== Bos taurus NXF1 – Nuclear RNA export factor 1 [Q1RMS5] ==

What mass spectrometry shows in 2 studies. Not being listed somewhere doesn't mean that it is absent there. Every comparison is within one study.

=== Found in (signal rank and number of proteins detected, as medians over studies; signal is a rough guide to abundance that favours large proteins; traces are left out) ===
MDBK cells [no. 1800 of 3100 (1 study)]
MDBK cells (Bos taurus with Caprine alphaherpesvirus 1) [no. 1800 of 3100 (1 study)]
anterior pituitary [no. 2600 of 3800 (1 study)]